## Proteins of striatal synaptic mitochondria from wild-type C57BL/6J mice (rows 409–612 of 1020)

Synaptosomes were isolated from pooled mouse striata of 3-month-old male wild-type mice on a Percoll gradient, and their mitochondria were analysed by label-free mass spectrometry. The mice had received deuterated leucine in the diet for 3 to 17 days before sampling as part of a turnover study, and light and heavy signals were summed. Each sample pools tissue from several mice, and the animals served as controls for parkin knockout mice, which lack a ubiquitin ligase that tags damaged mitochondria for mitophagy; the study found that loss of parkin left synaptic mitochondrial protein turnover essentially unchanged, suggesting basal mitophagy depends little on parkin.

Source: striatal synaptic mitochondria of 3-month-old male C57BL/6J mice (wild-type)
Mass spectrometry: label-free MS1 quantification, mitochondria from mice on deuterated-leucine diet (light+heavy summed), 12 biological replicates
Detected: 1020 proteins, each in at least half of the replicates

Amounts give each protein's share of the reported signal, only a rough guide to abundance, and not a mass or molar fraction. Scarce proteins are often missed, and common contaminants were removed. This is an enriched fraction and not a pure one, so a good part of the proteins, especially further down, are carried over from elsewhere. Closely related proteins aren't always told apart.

Tubulin beta-4A chain (Tubb4a) [Q9D6F9]: 150 ppm, known location: cytoplasm and cytoskeleton; Unconventional myosin-Va (Myo5a) [Q99104]: 150 ppm, seen in 11 of 12; Mitochondrial import inner membrane translocase subunit TIM50 (Timm50) [Q9D880]: 150 ppm, known location: mitochondrion; C-terminal-binding protein 1 (Ctbp1) [O88712]: 150 ppm, known location: cytoplasm and nucleus; Metaxin-2 (Mtx2) [O88441]: 150 ppm, known location: mitochondrion; Chronophin (Pdxp) [P60487]: 150 ppm, known location: cytoplasm and cytosol; Succinate--CoA ligase [GDP-forming] subunit beta, mitochondrial (Suclg2) [Q9Z2I8]: 150 ppm, seen in 11 of 12, known location: mitochondrion; LYR motif-containing protein 4 (Lyrm4) [Q8K215]: 150 ppm, known location: mitochondrion and nucleus; Reticulon-1 (Rtn1) [Q8K0T0]: 150 ppm, known location: endoplasmic reticulum and Golgi; WD repeat-containing protein 1 (Wdr1) [O88342]: 150 ppm, known location: cytoplasm and cytoskeleton; Mitochondrial adenyl nucleotide antiporter SLC25A23 (Slc25a23) [Q6GQS1]: 150 ppm, known location: mitochondrion; [Pyruvate dehydrogenase (acetyl-transferring)] kinase isozyme 3, mitochondrial (Pdk3) [Q922H2]: 150 ppm, known location: mitochondrion; Glutamate decarboxylase 1 (Gad1) [P48318]: 140 ppm; Cytochrome c oxidase subunit 7C, mitochondrial (Cox7c) [P17665]: 140 ppm, seen in 8 of 12, known location: mitochondrion; Tricarboxylate transport protein, mitochondrial (Slc25a1) [Q8JZU2]: 140 ppm, seen in 10 of 12, known location: mitochondrion; Calcium uptake protein 3, mitochondrial (Micu3) [Q9CTY5]: 140 ppm, known location: mitochondrion; Synaptojanin-2-binding protein (Synj2bp) [Q9D6K5]: 140 ppm, known location: mitochondrion and cytoplasm; Ras-related protein Rab-11B (Rab11b/Rab11a) [P46638]: 140 ppm, known location: recycling endosome membrane and cytoplasmic vesicle; Excitatory amino acid transporter 1 (Slc1a3) [P56564]: 140 ppm, known location: cell membrane; UMP-CMP kinase 2, mitochondrial (Cmpk2) [Q3U5Q7]: 140 ppm, known location: mitochondrion.
Heat shock protein 75 kDa, mitochondrial (Trap1) [Q9CQN1]: 140 ppm, known location: mitochondrion; 2,4-dienoyl-CoA reductase [(3E)-enoyl-CoA-producing], mitochondrial (Decr1) [Q9CQ62]: 140 ppm, known location: mitochondrion; Ras-related protein Rab-7a (Rab7a) [P51150]: 140 ppm, seen in 11 of 12, known location: cytoplasmic vesicle and phagosome membrane; Oxidation resistance protein 1 (Oxr1) [Q4KMM3]: 140 ppm, known location: mitochondrion and nucleus; Serine/threonine-protein kinase PAK 1 (Pak1) [O88643]: 140 ppm, seen in 11 of 12, known location: cytoplasm and cell junction; Stomatin-like protein 2, mitochondrial (Stoml2) [Q99JB2]: 130 ppm, known location: cell membrane and mitochondrion; Disks large homolog 4 (Dlg4) [Q62108]: 130 ppm, known location: cell membrane and postsynaptic density; Ras-related protein Rab-3B (Rab3b) [Q9CZT8]: 130 ppm, known location: cell membrane and Golgi; Tubulin polymerization-promoting protein (Tppp) [Q7TQD2]: 130 ppm, known location: Golgi and cytoplasm; Very long-chain specific acyl-CoA dehydrogenase, mitochondrial (Acadvl) [P50544]: 130 ppm, known location: mitochondrion; Citramalyl-CoA lyase, mitochondrial (Clybl) [Q8R4N0]: 130 ppm, known location: mitochondrion; Mitochondrial import inner membrane translocase subunit Tim13 (Timm13) [P62075]: 130 ppm, known location: mitochondrion; Mitochondrial import inner membrane translocase subunit TIM44 (Timm44) [O35857]: 130 ppm, known location: mitochondrion; Inositol monophosphatase 1 (Impa1) [O55023]: 130 ppm, known location: cytoplasm; Outer mitochondrial transmembrane helix translocase (Atad1) [Q9D5T0]: 130 ppm, known location: mitochondrion and peroxisome; Saccharopine dehydrogenase-like oxidoreductase (Sccpdh) [Q8R127]: 130 ppm; Amino acid transporter heavy chain SLC3A2 (Slc3a2) [P10852]: 130 ppm, seen in 11 of 12, known location: apical cell membrane and cell membrane; ADP-ribosylation factor-like protein 8A (Arl8a) [Q8VEH3]: 130 ppm, seen in 10 of 12, known location: late endosome membrane and lysosome; Stress-induced-phosphoprotein 1 (Stip1) [Q60864]: 130 ppm, seen in 11 of 12, known location: cytoplasm and nucleus; Ras-related protein Rab-18 (Rab18) [P35293]: 130 ppm, seen in 11 of 12, known location: endoplasmic reticulum and Golgi.
Septin-6 (Septin6) [Q9R1T4]: 120 ppm, known location: cytoplasm and cytoskeleton; Adenylyl cyclase-associated protein 1 (Cap1) [P40124]: 120 ppm, seen in 11 of 12, known location: cell membrane; S-formylglutathione hydrolase (Esd) [Q9R0P3]: 120 ppm, seen in 11 of 12, known location: cytoplasm and cytoplasmic vesicle; Neuronal membrane glycoprotein M6-a (Gpm6a) [P35802]: 120 ppm, seen in 11 of 12, known location: cell membrane and cell projection; Armadillo repeat-containing protein 10 (Armc10) [Q9D0L7]: 120 ppm, known location: endoplasmic reticulum and mitochondrion; Iron-sulfur clusters transporter ABCB7, mitochondrial (Abcb7) [Q61102]: 120 ppm, known location: mitochondrion; Vacuolar protein sorting-associated protein 35 (Vps35) [Q9EQH3]: 120 ppm, known location: cytoplasm and membrane; AP-1 complex subunit beta-1 (Ap1b1) [O35643]: 120 ppm, known location: cytoplasmic vesicle and clathrin-coated vesicle membrane; cGMP-dependent 3',5'-cyclic phosphodiesterase (Pde2a) [Q922S4]: 120 ppm, known location: cytoplasm and mitochondrion; Hydroxymethylglutaryl-CoA lyase, mitochondrial (Hmgcl) [P38060]: 120 ppm, known location: mitochondrion and peroxisome; T-complex protein 1 subunit gamma (Cct3) [P80318]: 120 ppm, seen in 11 of 12, known location: cytoplasm; Translational activator of cytochrome c oxidase 1 (Taco1) [Q8K0Z7]: 120 ppm, known location: mitochondrion; Ras-related protein Rab-14 (Rab14) [Q91V41]: 120 ppm, known location: recycling endosome and early endosome membrane; NADH dehydrogenase [ubiquinone] 1 alpha subcomplex subunit 3 (Ndufa3) [Q9CQ91]: 120 ppm, seen in 10 of 12, known location: mitochondrion; Synaptotagmin-2 (Syt2) [P46097]: 110 ppm, seen in 11 of 12, known location: cytoplasmic vesicle and secretory vesicle; Large ribosomal subunit protein bL12m (Mrpl12) [Q9DB15]: 110 ppm, seen in 11 of 12, known location: mitochondrion; Syntaphilin (Snph) [Q80U23]: 110 ppm, known location: membrane and synapse; Dynamin-3 (Dnm3) [Q8BZ98]: 110 ppm, seen in 11 of 12, known location: cytoplasm and cytoskeleton; 3-oxoacyl-[acyl-carrier-protein] reductase (Cbr4) [Q91VT4]: 110 ppm, known location: mitochondrion; Prostaglandin reductase-3 (Ptgr3) [Q8BGC4]: 110 ppm, seen in 11 of 12, known location: peroxisome.
Adenylate kinase isoenzyme 1 (Ak1) [Q9R0Y5]: 110 ppm, seen in 9 of 12, known location: cytoplasm; Succinate dehydrogenase cytochrome b560 subunit, mitochondrial (Sdhc) [Q9CZB0]: 110 ppm, seen in 9 of 12, known location: mitochondrion; T-complex protein 1 subunit beta (Cct2) [P80314]: 110 ppm, seen in 11 of 12, known location: cytoplasm; ATP-dependent Clp protease proteolytic subunit, mitochondrial (Clpp) [O88696]: 110 ppm, seen in 10 of 12, known location: mitochondrion; Auxilin (Dnajc6) [Q80TZ3]: 110 ppm, known location: cytoplasmic vesicle and clathrin-coated vesicle; ATP-dependent 6-phosphofructokinase, liver type (Pfkl) [P12382]: 110 ppm, seen in 11 of 12, known location: cytoplasm; Cathepsin D (Ctsd) [P18242]: 110 ppm, known location: lysosome and melanosome; Mitochondrial import receptor subunit TOM5 homolog (Tomm5) [B1AXP6]: 110 ppm, seen in 8 of 12, known location: mitochondrion; Iron-sulfur cluster assembly enzyme ISCU (Iscu) [Q9D7P6]: 110 ppm, seen in 11 of 12, known location: mitochondrion; Glutaredoxin-related protein 5, mitochondrial (Glrx5) [Q80Y14]: 110 ppm, known location: mitochondrion; Dual specificity calcium/calmodulin-dependent 3',5'-cyclic nucleotide phosphodiesterase 1B (Pde1b) [Q01065]: 110 ppm, seen in 10 of 12, known location: cytoplasm and cytosol; Dihydroorotate dehydrogenase (quinone), mitochondrial (Dhodh) [O35435]: 100 ppm, seen in 11 of 12, known location: mitochondrion; NADH dehydrogenase [ubiquinone] 1 alpha subcomplex subunit 11 (Ndufa11) [Q9D8B4]: 100 ppm, known location: mitochondrion; Prostamide/prostaglandin F synthase (Prxl2b) [Q9DB60]: 100 ppm, known location: cytoplasm and cytosol; Lipoamide acyltransferase component of branched-chain alpha-keto acid dehydrogenase complex, mitochondrial (Dbt) [P53395]: 100 ppm, known location: mitochondrion; Rho GTPase-activating protein 1 (Arhgap1) [Q5FWK3]: 100 ppm, known location: cytoplasm; [Pyruvate dehydrogenase [acetyl-transferring]]-phosphatase 1, mitochondrial (Pdp1) [Q3UV70]: 100 ppm, known location: mitochondrion; OCIA domain-containing protein 1 (Ociad1) [Q9CRD0]: 100 ppm, seen in 11 of 12, known location: endosome; Presequence protease, mitochondrial (Pitrm1) [Q8K411]: 100 ppm, seen in 11 of 12, known location: mitochondrion; Iron-sulfur cluster assembly factor IBA57, mitochondrial (Iba57) [Q8CAK1]: 99 ppm, known location: mitochondrion.
Frataxin, mitochondrial (Fxn) [O35943]: 98 ppm, seen in 10 of 12, known location: mitochondrion and cytoplasm; Ubiquinone biosynthesis protein COQ9, mitochondrial (Coq9) [Q8K1Z0]: 98 ppm, seen in 11 of 12, known location: mitochondrion; Destrin (Dstn) [Q9R0P5]: 98 ppm; Rho GDP-dissociation inhibitor 1 (Arhgdia) [Q99PT1]: 97 ppm, seen in 11 of 12, known location: cytoplasm; Serine/threonine-protein phosphatase 2A catalytic subunit beta isoform (Ppp2cb) [P62715]: 97 ppm, seen in 11 of 12, known location: cytoplasm and nucleus; Carnitine O-palmitoyltransferase 2, mitochondrial (Cpt2) [P52825]: 97 ppm, known location: mitochondrion; Synaptic vesicle membrane protein VAT-1 homolog (Vat1) [Q62465]: 97 ppm, known location: cytoplasm and mitochondrion; Gamma-soluble NSF attachment protein (Napg) [Q9CWZ7]: 97 ppm, seen in 11 of 12, known location: membrane and Golgi; Phospholipid-transporting ATPase IA (Atp8a1) [P70704]: 96 ppm, seen in 10 of 12, known location: cytoplasmic vesicle and secretory vesicle; LETM1 domain-containing protein 1 (Letmd1) [Q924L1]: 96 ppm, known location: mitochondrion and nucleus; Ketimine reductase mu-crystallin (Crym) [O54983]: 96 ppm, known location: cytoplasm; Vesicular glutamate transporter 1 (Slc17a7) [Q3TXX4]: 96 ppm, seen in 11 of 12, known location: cytoplasmic vesicle and secretory vesicle; Heat shock 70 kDa protein 4L (Hspa4l) [P48722]: 95 ppm, known location: cytoplasm and nucleus; AP-3 complex subunit beta-2 (Ap3b2) [Q9JME5]: 95 ppm, seen in 11 of 12, known location: cytoplasmic vesicle and clathrin-coated vesicle membrane; Methylmalonyl-CoA mutase, mitochondrial (Mmut) [P16332]: 94 ppm, known location: mitochondrion and cytoplasm; CDGSH iron-sulfur domain-containing protein 3, mitochondrial (Cisd3) [B1AR13]: 94 ppm, seen in 9 of 12, known location: mitochondrion; Synaptosomal-associated protein 25 (Snap25) [P60879]: 94 ppm, known location: cytoplasm and perinuclear region; Proton-coupled zinc antiporter SLC30A9, mitochondrial (Slc30a9) [Q5IRJ6]: 93 ppm, seen in 10 of 12, known location: mitochondrion and nucleus; Actin-related protein 2/3 complex subunit 1A (Arpc1a) [Q9R0Q6]: 93 ppm, known location: cytoplasm and cytoskeleton; Dual specificity mitogen-activated protein kinase kinase 1 (Map2k1) [P31938]: 92 ppm, seen in 11 of 12, known location: cytoplasm and cytoskeleton.
F-actin-capping protein subunit beta (Capzb) [P47757]: 92 ppm, seen in 10 of 12, known location: cytoplasm and cytoskeleton; Peptidyl-prolyl cis-trans isomerase F, mitochondrial (Ppif) [Q99KR7]: 91 ppm, seen in 9 of 12, known location: mitochondrion; Mitogen-activated protein kinase 1 (Mapk1) [P63085]: 90 ppm, seen in 11 of 12, known location: cytoplasm and cytoskeleton; Palmitoyl-protein thioesterase ABHD10, mitochondrial (Abhd10) [Q6PE15]: 90 ppm, known location: mitochondrion; Kynurenine--oxoglutarate transaminase 3 (Kyat3) [Q71RI9]: 90 ppm; Hydroxyacylglutathione hydrolase, mitochondrial (Hagh) [Q99KB8]: 89 ppm, seen in 10 of 12, known location: mitochondrion and cytoplasm; Profilin-2 (Pfn2) [Q9JJV2]: 88 ppm, seen in 10 of 12, known location: cytoplasm and cytoskeleton; Pyruvate dehydrogenase phosphatase regulatory subunit, mitochondrial (Pdpr) [Q7TSQ8]: 86 ppm, seen in 11 of 12, known location: mitochondrion; Mitochondrial import receptor subunit TOM20 homolog (Tomm20) [Q9DCC8]: 86 ppm, seen in 7 of 12, known location: mitochondrion; Sodium- and chloride-dependent GABA transporter 1 (Slc6a1) [P31648]: 85 ppm, seen in 11 of 12, known location: cell membrane and presynapse; V-type proton ATPase subunit F (Atp6v1f) [Q9D1K2]: 85 ppm, seen in 11 of 12, known location: cytoplasmic vesicle and secretory vesicle; 14-3-3 protein eta (Ywhah) [P68510]: 84 ppm, seen in 10 of 12, known location: cytoplasm; Proline dehydrogenase 1, mitochondrial (Prodh) [Q9WU79]: 84 ppm, known location: mitochondrion; Ribosome-recycling factor, mitochondrial (Mrrf) [Q9D6S7]: 83 ppm, known location: mitochondrion; Dual specificity protein phosphatase 3 (Dusp3) [Q9D7X3]: 83 ppm, seen in 11 of 12, known location: nucleus and cytoplasm; LanC-like protein 2 (Lancl2) [Q9JJK2]: 83 ppm, seen in 10 of 12, known location: nucleus and cytoplasm; Medium-chain specific acyl-CoA dehydrogenase, mitochondrial (Acadm) [P45952]: 83 ppm, seen in 10 of 12, known location: mitochondrion; EF-hand domain-containing protein D2 (Efhd2) [Q9D8Y0]: 83 ppm, seen in 11 of 12, known location: membrane raft; Isochorismatase domain-containing protein 2A (Isoc2a) [P85094]: 82 ppm, seen in 11 of 12, known location: cytoplasm and nucleus; Carbamoyl-phosphate synthase [ammonia], mitochondrial (Cps1) [Q8C196]: 82 ppm, seen in 8 of 12, known location: mitochondrion and nucleus.
Enoyl-CoA delta isomerase 2 (Eci2) [Q9WUR2]: 82 ppm, seen in 11 of 12, known location: mitochondrion and peroxisome; Mitochondrial fission process protein 1 (Mtfp1) [Q9CRB8]: 82 ppm, seen in 11 of 12, known location: mitochondrion; Sepiapterin reductase (Spr) [Q64105]: 81 ppm, seen in 11 of 12, known location: cytoplasm; Adenylate kinase 2, mitochondrial (Ak2) [Q9WTP6]: 81 ppm, seen in 10 of 12, known location: mitochondrion; Actin-related protein 2/3 complex subunit 2 (Arpc2) [Q9CVB6]: 81 ppm, known location: cytoplasm and cytoskeleton; T-complex protein 1 subunit zeta (Cct6a) [P80317]: 80 ppm, seen in 11 of 12, known location: cytoplasm; Peroxiredoxin-6 (Prdx6) [O08709]: 80 ppm, seen in 11 of 12, known location: cytoplasm and lysosome; Sodium-dependent dopamine transporter (Slc6a3) [Q61327]: 80 ppm, seen in 10 of 12, known location: cell membrane and cell projection; Protein phosphatase PTC7 homolog (Pptc7) [Q6NVE9]: 80 ppm, seen in 11 of 12, known location: mitochondrion; Microtubule-associated protein 6 (Map6) [Q7TSJ2]: 80 ppm, known location: cytoplasm and cytoskeleton; Protein-L-isoaspartate(D-aspartate) O-methyltransferase (Pcmt1) [P23506]: 80 ppm, known location: cytoplasm and cytosol; Coronin-1C (Coro1c) [Q9WUM4]: 80 ppm, seen in 10 of 12, known location: cell membrane and cell projection; Hemoglobin subunit beta-1 (Hbb-b1) [P02088]: 80 ppm, seen in 11 of 12; Thioredoxin reductase 2, mitochondrial (Txnrd2) [Q9JLT4]: 80 ppm, seen in 10 of 12, known location: mitochondrion; BolA-like protein 3 (Bola3) [Q8CEI1]: 79 ppm, seen in 6 of 12, known location: mitochondrion; Isobutyryl-CoA dehydrogenase, mitochondrial (Acad8) [Q9D7B6]: 79 ppm, seen in 11 of 12, known location: mitochondrion; Septin-8 (Septin8) [Q8CHH9]: 77 ppm, seen in 11 of 12, known location: cytoplasm and cytoskeleton; Casein kinase II subunit alpha (Csnk2a1) [Q60737]: 77 ppm, seen in 10 of 12, known location: nucleus; MICOS complex subunit Mic27 (Apool) [Q78IK4]: 77 ppm, seen in 10 of 12, known location: mitochondrion; Mitochondrial pyruvate carrier 2 (Mpc2) [Q9D023]: 76 ppm, seen in 9 of 12, known location: mitochondrion.
T-complex protein 1 subunit alpha (Tcp1) [P11983]: 76 ppm, seen in 11 of 12, known location: cytoplasm and cytosol; Band 4.1-like protein 3 (Epb41l3) [Q9WV92]: 75 ppm, seen in 11 of 12, known location: cytoplasm and cytoskeleton; Leukotriene A-4 hydrolase (Lta4h) [P24527]: 74 ppm, seen in 7 of 12, known location: cytoplasm; ERC protein 2 (Erc2) [Q6PH08]: 74 ppm, seen in 10 of 12, known location: cytoplasm and synapse; Caskin-1 (Caskin1) [Q6P9K8]: 74 ppm, seen in 10 of 12, known location: cytoplasm; Glutathione S-transferase P 1 (Gstp1) [P19157]: 73 ppm, known location: cytoplasm and mitochondrion; Optic atrophy 3 protein homolog (Opa3) [Q505D7]: 73 ppm, seen in 9 of 12, known location: mitochondrion; EH domain-containing protein 3 (Ehd3) [Q9QXY6]: 73 ppm, seen in 10 of 12, known location: recycling endosome membrane and cell membrane; Carboxypeptidase E (Cpe) [Q00493]: 73 ppm, seen in 11 of 12, known location: cytoplasmic vesicle and secretory vesicle; Corrinoid adenosyltransferase MMAB (Mmab) [Q9D273]: 73 ppm, seen in 11 of 12, known location: mitochondrion; Plasma membrane calcium-transporting ATPase 1 (Atp2b1) [G5E829]: 72 ppm, known location: cell membrane and basolateral cell membrane; Mitochondrial dicarboxylate carrier (Slc25a10) [Q9QZD8]: 72 ppm, known location: mitochondrion; ATP synthase subunit s, mitochondrial (Dmac2l) [Q9CRA7]: 72 ppm, seen in 10 of 12, known location: mitochondrion; Mitochondrial fission 1 protein (Fis1) [Q9CQ92]: 71 ppm, seen in 11 of 12, known location: mitochondrion and peroxisome; Leukocyte surface antigen CD47 (Cd47) [Q61735]: 71 ppm, known location: cell membrane; Dihydropteridine reductase (Qdpr) [Q8BVI4]: 71 ppm, seen in 11 of 12; Cytochrome c oxidase subunit 1 (Mtco1) [P00397]: 70 ppm, seen in 8 of 12, known location: mitochondrion; Transforming protein RhoA (Rhoa) [Q9QUI0]: 70 ppm, seen in 9 of 12, known location: cell membrane and cytoplasm; GTPase HRas (Hras) [Q61411]: 69 ppm, seen in 11 of 12, known location: cell membrane and Golgi; Importin subunit beta-1 (Kpnb1) [P70168]: 69 ppm, seen in 10 of 12, known location: cytoplasm and nucleus.
Glyoxylate reductase/hydroxypyruvate reductase (Grhpr) [Q91Z53]: 69 ppm, seen in 11 of 12; Microtubule-associated protein RP/EB family member 3 (Mapre3) [Q6PER3]: 69 ppm, seen in 11 of 12, known location: cytoplasm and cytoskeleton; Ras-related protein Rab-5C (Rab5c) [P35278]: 69 ppm, known location: cell membrane and early endosome membrane; Rho-related GTP-binding protein RhoB (Rhob) [P62746]: 69 ppm, seen in 11 of 12, known location: late endosome membrane and cell membrane; Iron-sulfur cluster assembly 2 homolog, mitochondrial (Isca2) [Q9DCB8]: 68 ppm, seen in 10 of 12, known location: mitochondrion; D-dopachrome decarboxylase (Ddt) [O35215]: 68 ppm, known location: cytoplasm; Mitochondrial import receptor subunit TOM6 homolog (Tomm6) [Q9CQN3]: 68 ppm, seen in 8 of 12, known location: mitochondrion; ATP synthase F(0) complex subunit k, mitochondrial (Atp5mk) [Q78IK2]: 67 ppm, seen in 10 of 12, known location: mitochondrion; NADH-cytochrome b5 reductase 1 (Cyb5r1) [Q9DB73]: 67 ppm, seen in 10 of 12, known location: membrane; Transmembrane protein 126A (Tmem126a) [Q9D8Y1]: 67 ppm, seen in 11 of 12, known location: mitochondrion; Mitochondrial import inner membrane translocase subunit Tim29 (Timm29) [Q8BGX2]: 67 ppm, seen in 11 of 12, known location: mitochondrion; ADP-ribosylation factor GTPase-activating protein 1 (Arfgap1) [Q9EPJ9]: 66 ppm, seen in 10 of 12, known location: cytoplasm and Golgi; Mitochondrial outer membrane protein SLC25A46 (Slc25a46) [Q9CQS4]: 66 ppm, seen in 11 of 12, known location: mitochondrion; T-complex protein 1 subunit epsilon (Cct5) [P80316]: 66 ppm, seen in 11 of 12, known location: cytoplasm and cytoskeleton; NADH-ubiquinone oxidoreductase chain 4 (Mtnd4) [P03911]: 65 ppm, known location: mitochondrion; Ras-related protein Rab-5A (Rab5a) [Q9CQD1]: 65 ppm, known location: cell membrane and early endosome membrane; Oxaloacetate tautomerase FAHD1, mitochondrial (Fahd1) [Q8R0F8]: 65 ppm, known location: mitochondrion and cytoplasm; Carbonyl reductase [NADPH] 3 (Cbr3) [Q8K354]: 65 ppm, known location: cytoplasm; T-complex protein 1 subunit eta (Cct7) [P80313]: 65 ppm, seen in 10 of 12, known location: cytoplasm; Ubiquinone biosynthesis O-methyltransferase, mitochondrial (Coq3) [Q8BMS4]: 65 ppm, known location: mitochondrion.
Complement C4-B (C4b) [P01029]: 64 ppm, seen in 6 of 12, known location: secreted and cell surface; Protein FAM136A (Fam136a) [Q9CR98]: 64 ppm, seen in 9 of 12; Mitochondrial-processing peptidase subunit beta (Pmpcb) [Q9CXT8]: 63 ppm, seen in 10 of 12, known location: mitochondrion; Bcl-2-like protein 13 (Bcl2l13) [P59017]: 63 ppm, seen in 10 of 12, known location: mitochondrion; Tubulin polymerization-promoting protein family member 3 (Tppp3) [Q9CRB6]: 63 ppm, seen in 11 of 12, known location: cytoplasm and cytoskeleton; Aldo-keto reductase family 1 member B1 (Akr1b1) [P45376]: 63 ppm, seen in 11 of 12, known location: cytoplasm; Quinone oxidoreductase-like protein 2 (Cryzl2) [Q3UNZ8]: 63 ppm; F-actin-capping protein subunit alpha-2 (Capza2) [P47754]: 63 ppm, seen in 10 of 12; NAD(P)H oxidoreductase RTN4IP1, mitochondrial (Rtn4ip1) [Q924D0]: 62 ppm, seen in 11 of 12, known location: mitochondrion; Actin-related protein 2/3 complex subunit 4 (Arpc4) [P59999]: 62 ppm, known location: cytoplasm and cytoskeleton; Ubiquitin carboxyl-terminal hydrolase 5 (Usp5) [P56399]: 61 ppm, seen in 10 of 12, known location: cytoplasm and stress granule; Sulfite oxidase, mitochondrial (Suox) [Q8R086]: 61 ppm, seen in 11 of 12, known location: mitochondrion; Pyrroline-5-carboxylate reductase 2 (Pycr2) [Q922Q4]: 61 ppm, seen in 9 of 12, known location: cytoplasm and mitochondrion; Ribose-phosphate pyrophosphokinase 1 (Prps1) [Q9D7G0]: 60 ppm, seen in 11 of 12; Complex III assembly factor LYRM7 (Lyrm7) [Q9DA03]: 60 ppm, seen in 11 of 12, known location: mitochondrion; Hsc70-interacting protein (St13) [Q99L47]: 60 ppm, known location: cytoplasm; Acylphosphatase-1 (Acyp1) [P56376]: 60 ppm; T-complex protein 1 subunit delta (Cct4) [P80315]: 60 ppm, seen in 11 of 12, known location: cytoplasm and melanosome; 5'-3' exonuclease PLD3 (Pld3) [O35405]: 60 ppm, seen in 10 of 12, known location: endoplasmic reticulum and lysosome; NADH dehydrogenase [ubiquinone] flavoprotein 3, mitochondrial (Ndufv3) [Q8BK30]: 59 ppm, seen in 8 of 12, known location: mitochondrion.
Hypoxanthine-guanine phosphoribosyltransferase (Hprt1) [P00493]: 59 ppm, seen in 11 of 12, known location: cytoplasm; Acyl-coenzyme A thioesterase 2, mitochondrial (Acot2/Acot1) [Q9QYR9]: 59 ppm, known location: mitochondrion; Methionine-R-sulfoxide reductase B2, mitochondrial (Msrb2) [Q78J03]: 58 ppm, seen in 10 of 12, known location: mitochondrion; Threonine synthase-like 1 (Thnsl1) [Q8BH55]: 58 ppm, seen in 10 of 12.